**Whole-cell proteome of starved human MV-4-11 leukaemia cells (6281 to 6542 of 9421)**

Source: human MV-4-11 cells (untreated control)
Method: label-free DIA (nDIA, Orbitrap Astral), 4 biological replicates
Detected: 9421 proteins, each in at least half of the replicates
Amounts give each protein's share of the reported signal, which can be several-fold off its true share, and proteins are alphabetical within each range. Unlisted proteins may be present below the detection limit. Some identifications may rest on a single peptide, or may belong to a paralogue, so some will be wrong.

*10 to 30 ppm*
AFG1L (AFG1-like ATPase); BAD (Bcl2-associated agonist of cell death); BARD1 (BRCA1-associated RING domain protein 1); BCAP29 (B-cell receptor-associated protein 29); BRMS1L (Breast cancer metastasis-suppressor 1-like protein); BTD (Biotinidase); C2orf69 (Mitochondrial protein C2orf69); CDAN1 (Codanin-1); CDC42EP4 (Cdc42 effector protein 4).
CENPN (Centromere protein N); CIR1 (Corepressor interacting with RBPJ 1); CTDNEP1 (CTD nuclear envelope phosphatase 1); DAB2IP (Disabled homolog 2-interacting protein); DNAJB14 (DnaJ homolog subfamily B member 14); DPY19L3 (Protein C-mannosyl-transferase DPY19L3); EDEM1 (ER degradation-enhancing alpha-mannosidase-like protein 1); EMB (Embigin); ENG (Endoglin).
ESS2 (Splicing factor ESS-2 homolog); FCMR (Immunoglobulin mu Fc receptor); FLCN (Folliculin); GATM (Glycine amidinotransferase, mitochondrial); GFER (FAD-linked sulfhydryl oxidase ALR); HENMT1 (Small RNA 2'-O-methyltransferase); HOXC10 (Homeobox protein Hox-C10); KAT2A (Histone acetyltransferase KAT2A); KCTD5 (BTB/POZ domain-containing protein KCTD5).
KMT2C (Histone-lysine N-methyltransferase 2C); KXD1 (KxDL motif-containing protein 1); LAIR1 (Leukocyte-associated immunoglobulin-like receptor 1); LIMK1 (LIM domain kinase 1); MAN1A1 (Mannosyl-oligosaccharide 1,2-alpha-mannosidase IA); MAPKBP1 (Mitogen-activated protein kinase-binding protein 1); MARF1 (Meiosis regulator and mRNA stability factor 1); MAST2 (Microtubule-associated serine/threonine-protein kinase 2); MCUR1 (Mitochondrial calcium uniporter regulator 1).
MED13 (Mediator of RNA polymerase II transcription subunit 13); MEX3D (RNA-binding protein MEX3D); MMACHC (Cyanocobalamin reductase / alkylcobalamin dealkylase); MMP24OS (Protein MMP24OS); NADK (NAD kinase); NOTCH2 (Neurogenic locus notch homolog protein 2); PDGFRA (Platelet-derived growth factor receptor alpha); PHKB (Phosphorylase b kinase regulatory subunit beta); PI4K2B (Phosphatidylinositol 4-kinase type 2-beta).
PIBF1 (Progesterone-induced-blocking factor 1); PLEKHG3 (Pleckstrin homology domain-containing family G member 3); POLK (DNA polymerase kappa); POMGNT2 (Protein O-linked-mannose beta-1,4-N-acetylglucosaminyltransferase 2); PUS10 (tRNA pseudouridine synthase Pus10); RANGRF (Ran guanine nucleotide release factor); RUFY2 (RUN and FYVE domain-containing protein 2); SMIM26 (Small integral membrane protein 26); SMPD1 (Sphingomyelin phosphodiesterase).
SP1 (Transcription factor Sp1); STBD1 (Starch-binding domain-containing protein 1); STRADA (STE20-related kinase adapter protein alpha); THAP12 (52 kDa repressor of the inhibitor of the protein kinase); TM7SF2 (Delta(14)-sterol reductase TM7SF2); TM7SF3 (Transmembrane 7 superfamily member 3); TMC8 (Transmembrane channel-like protein 8); TUSC2 (Tumor suppressor candidate 2); UBALD1 (UBA-like domain-containing protein 1).
UBR3 (E3 ubiquitin-protein ligase UBR3); UNC5B (Netrin receptor UNC5B); ZCCHC17 (Zinc finger CCHC domain-containing protein 17); ZCCHC9 (Zinc finger CCHC domain-containing protein 9); ZDHHC8 (Palmitoyltransferase ZDHHC8); ZNF92 (Zinc finger protein 92).

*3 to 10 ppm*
ABAT (4-aminobutyrate aminotransferase, mitochondrial); ABHD6 (Monoacylglycerol lipase ABHD6); ABL2 (Tyrosine-protein kinase ABL2); ABRAXAS1 (BRCA1-A complex subunit Abraxas 1); ADCY7 (Adenylate cyclase type 7); AFF4 (AF4/FMR2 family member 4); ALG12 (Dol-P-Man:Man(7)GlcNAc(2)-PP-Dol alpha-1,6-mannosyltransferase); ALKBH3 (Alpha-ketoglutarate-dependent dioxygenase alkB homolog 3); ALMS1 (Centrosome-associated protein ALMS1); AMD1 (S-adenosylmethionine decarboxylase proenzyme); ANAPC10 (Anaphase-promoting complex subunit 10); ANTXR2 (Anthrax toxin receptor 2); AP4M1 (AP-4 complex subunit mu-1); APEX2 (DNA-(apurinic or apyrimidinic site) endonuclease 2); ARHGAP11A (Rho GTPase-activating protein 11A); ARHGAP12 (Rho GTPase-activating protein 12); ATRIP (ATR-interacting protein); ATXN1 (Ataxin-1); BBLN (Bublin coiled-coil protein); BBS7 (BBSome complex member BBS7); BEND3 (BEN domain-containing protein 3); BIN2 (Bridging integrator 2); BIRC2 (Baculoviral IAP repeat-containing protein 2); BMP2K (BMP-2-inducible protein kinase); BORCS8 (BLOC-1-related complex subunit 8); BRPF1 (Peregrin); C1orf50 (Uncharacterized protein C1orf50); C3 (Complement C3); CAAP1 (Caspase activity and apoptosis inhibitor 1); CASP9 (Caspase-9).
CCDC127 (Coiled-coil domain-containing protein 127); CCDC61 (Centrosomal protein CCDC61); CD101 (Immunoglobulin superfamily member 2); CD40LG (CD40 ligand); CD72 (B-cell differentiation antigen CD72); CDC25C (M-phase inducer phosphatase 3); CDK5RAP2 (CDK5 regulatory subunit-associated protein 2); CENPM (Centromere protein M); CEP76 (Centrosomal protein of 76 kDa); CERCAM (Inactive glycosyltransferase 25 family member 3); CGREF1 (Cell growth regulator with EF hand domain protein 1); CHPF (Chondroitin sulfate synthase 2); CLK2 (Dual specificity protein kinase CLK2); CLN8 (Protein CLN8); CLSPN (Claspin); COL23A1 (Collagen alpha-1(XXIII) chain); COX14 (Cytochrome c oxidase assembly protein COX14); COX16 (Cytochrome c oxidase assembly protein COX16 homolog, mitochondrial); CYB561A3 (Lysosomal membrane ascorbate-dependent ferrireductase CYB561A3); DCLK3 (Serine/threonine-protein kinase DCLK3); DEPTOR (DEP domain-containing mTOR-interacting protein); DERL2 (Derlin-2); DHRSX (Polyprenol dehydrogenase); DHX32 (Putative pre-mRNA-splicing factor ATP-dependent RNA helicase DHX32); DNAJB4 (DnaJ homolog subfamily B member 4); DOT1L (Histone-lysine N-methyltransferase, H3 lysine-79 specific); EPHX2 (Bifunctional epoxide hydrolase 2); ESCO2 (N-acetyltransferase ESCO2); FAM118B (Protein FAM118B); FAM204A (Protein FAM204A).
FAM8A1 (Protein FAM8A1); FDX2 (Ferredoxin-2, mitochondrial); FGD1 (FYVE, RhoGEF and PH domain-containing protein 1); FITM2 (Acyl-coenzyme A diphosphatase FITM2); GAB2 (GRB2-associated-binding protein 2); GEN1 (Flap endonuclease GEN homolog 1); GFOD2 (Glucose-fructose oxidoreductase domain-containing protein 2); GID4 (Glucose-induced degradation protein 4 homolog); GIGYF1 (GRB10-interacting GYF protein 1); GLT1D1 (Glycosyltransferase 1 domain-containing protein 1); GNA12 (Guanine nucleotide-binding protein subunit alpha-12); GORASP1 (Golgi reassembly-stacking protein 1); GRAMD1A (Protein Aster-A); HDAC8 (Histone deacetylase 8); HMGXB4 (HMG domain-containing protein 4); HMSD (Serpin-like protein HMSD); IBTK (Inhibitor of Bruton tyrosine kinase); IFT140 (Intraflagellar transport protein 140 homolog); ING3 (Inhibitor of growth protein 3); IRX2 (Iroquois-class homeodomain protein IRX-2); ITPKC (Inositol-trisphosphate 3-kinase C); KBTBD7 (Kelch repeat and BTB domain-containing protein 7); KCNN4 (Intermediate conductance calcium-activated potassium channel protein 4); KCTD9 (BTB/POZ domain-containing protein KCTD9); KIF3B (Kinesin-like protein KIF3B); KNL1 (Outer kinetochore KNL1 complex subunit KNL1); KNSTRN (Small kinetochore-associated protein); LILRB2 (Leukocyte immunoglobulin-like receptor subfamily B member 2); LIN52 (Protein lin-52 homolog); LMBR1 (Limb region 1 protein homolog).
LRP1 (Prolow-density lipoprotein receptor-related protein 1); MAD2L1BP (MAD2L1-binding protein); MALT1 (Mucosa-associated lymphoid tissue lymphoma translocation protein 1); MAP1LC3A (Microtubule-associated protein 1 light chain 3 alpha); MAP2K5 (Dual specificity mitogen-activated protein kinase kinase 5); MAPDA (N6-Methyl-AMP deaminase); ME1 (NADP-dependent malic enzyme); MED21 (Mediator of RNA polymerase II transcription subunit 21); MEX3B (RNA-binding protein MEX3B); MFSD12 (Major facilitator superfamily domain-containing protein 12); MINK1 (Misshapen-like kinase 1); MRS2 (Magnesium transporter MRS2 homolog, mitochondrial); MTG2 (Mitochondrial ribosome-associated GTPase 2); MTSS2 (Protein MTSS 2); MYB (Transcriptional activator Myb); MYSM1 (Deubiquitinase MYSM1); NAF1 (H/ACA ribonucleoprotein complex non-core subunit NAF1); NBR1 (Next to BRCA1 gene 1 protein); NEDD4L (E3 ubiquitin-protein ligase NEDD4-like); NEMP1 (Nuclear envelope integral membrane protein 1); NHLRC3 (NHL repeat-containing protein 3); NRBP2 (Nuclear receptor-binding protein 2); NXT2 (NTF2-related export protein 2); ODR4 (Protein odr-4 homolog); OGFOD2 (2-oxoglutarate and iron-dependent oxygenase domain-containing protein 2); PARD6B (Partitioning defective 6 homolog beta); PARVB (Beta-parvin); PDE2A (cGMP-dependent 3',5'-cyclic phosphodiesterase); PDZD11 (PDZ domain-containing protein 11); PGGHG (Protein-glucosylgalactosylhydroxylysine glucosidase).
PHACTR4 (Phosphatase and actin regulator 4); PHAF1 (Phagosome assembly factor 1); PLAU (Urokinase-type plasminogen activator); PLPP6 (Polyisoprenoid diphosphate/phosphate phosphohydrolase PLPP6); PLSCR3 (Phospholipid scramblase 3); POC1A (POC1 centriolar protein homolog A); POLR2J (DNA-directed RNA polymerase II subunit RPB11-a); POLR3K (DNA-directed RNA polymerase III subunit RPC10); PRDM2 (PR domain zinc finger protein 2); PRKRIP1 (PRKR-interacting protein 1); PRMT6 (Protein arginine N-methyltransferase 6); PRR12 (Proline-rich protein 12); PTAR1 (Protein prenyltransferase alpha subunit repeat-containing protein 1); RAD51 (DNA repair protein RAD51 homolog 1); RAD54L2 (Helicase ARIP4); RASSF4 (Ras association domain-containing protein 4); RECQL5 (ATP-dependent DNA helicase Q5); RERE (Arginine-glutamic acid dipeptide repeats protein); RGS20 (Regulator of G-protein signaling 20); RHBDD3 (Rhomboid domain-containing protein 3); RPUSD4 (Pseudouridylate synthase RPUSD4, mitochondrial); SDF2 (Stromal cell-derived factor 2); SDHAF3 (Succinate dehydrogenase assembly factor 3, mitochondrial); SERPINB10 (Serpin B10); SEZ6L2 (Seizure 6-like protein 2); SGSH (N-sulphoglucosamine sulphohydrolase); SIAE (Sialate O-acetylesterase); SIGLEC5 (Sialic acid-binding Ig-like lectin 5); SIRT7 (NAD-dependent protein deacetylase sirtuin-7); SLC25A35 (Solute carrier family 25 member 35).
SLC2A5 (Solute carrier family 2, facilitated glucose transporter member 5); SLC35A2 (UDP-galactose translocator); SLC8B1 (Mitochondrial sodium/calcium exchanger protein); SMG5 (Nonsense-mediated mRNA decay factor SMG5); SPTBN1 (Spectrin beta chain, non-erythrocytic 1); SPTBN4 (Spectrin beta chain, non-erythrocytic 4); SSBP4 (Single-stranded DNA-binding protein 4); STARD3 (StAR-related lipid transfer protein 3); STK11 (Serine/threonine-protein kinase STK11); STN1 (CST complex subunit STN1); STX3 (Syntaxin-3); SUSD1 (Sushi domain-containing protein 1); SYS1 (Protein SYS1 homolog); TAF3 (Transcription initiation factor TFIID subunit 3); TANGO6 (Transport and Golgi organization protein 6 homolog); TBC1D22B (TBC1 domain family member 22B); TECPR1 (Tectonin beta-propeller repeat-containing protein 1); TEDC1 (Tubulin epsilon and delta complex protein 1); THAP4 (Peroxynitrite isomerase THAP4); TIFA (TRAF-interacting protein with FHA domain-containing protein A); TIMP1 (Metalloproteinase inhibitor 1); TLK1 (Serine/threonine-protein kinase tousled-like 1); TMEM164 (Transmembrane protein 164); TMEM175 (Endosomal/lysosomal proton channel TMEM175); TMEM243 (Transmembrane protein 243); TPRN (Taperin); TRIM3 (Tripartite motif-containing protein 3); TRIT1 (tRNA dimethylallyltransferase); TRMU (Mitochondrial tRNA-specific 2-thiouridylase 1); TUBGCP5 (Gamma-tubulin complex component 5).
TYW5 (tRNA wybutosine-synthesizing protein 5); UBASH3B (Ubiquitin-associated and SH3 domain-containing protein B); UBE2J2 (Ubiquitin-conjugating enzyme E2 J2); UNC93B1 (Protein unc-93 homolog B1); UPF3A (Regulator of nonsense transcripts 3A); WDTC1 (WD and tetratricopeptide repeats protein 1); WRAP73 (WD repeat-containing protein WRAP73); ZFC3H1 (Zinc finger C3H1 domain-containing protein); ZHX3 (Zinc fingers and homeoboxes protein 3); ZMIZ1 (Zinc finger MIZ domain-containing protein 1); ZNF140 (Zinc finger protein 140); ZNF281 (Zinc finger protein 281); ZNF330 (Zinc finger protein 330).